Complex I assembly factor TIMMDC1, mitochondrial (Timmdc1), Drosophila melanogaster

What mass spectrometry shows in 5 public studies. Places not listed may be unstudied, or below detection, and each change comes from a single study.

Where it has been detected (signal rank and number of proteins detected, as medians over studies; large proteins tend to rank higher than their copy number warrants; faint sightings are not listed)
flight muscle; no. 1400 of 2200 (1 study)
prepupa; no. 2400 of 6900 (1 study)
larva; no. 2600 of 5100 (2 studies, 2400 to 2800)
testis; no. 3100 of 5700 (1 study)

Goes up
POLγ exonuclease-deficient mtDNA mutator vs tamas wild-type control — fat body of third instar Drosophila melanogaster larvae — 2.2× (n=4)

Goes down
salm knockdown vs wild type — indirect flight muscles of adult Drosophila melanogaster — 3.4× (n=2)

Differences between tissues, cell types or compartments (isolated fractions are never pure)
jump muscle vs flight muscle — Drosophila melanogaster — 15× lower (n=2)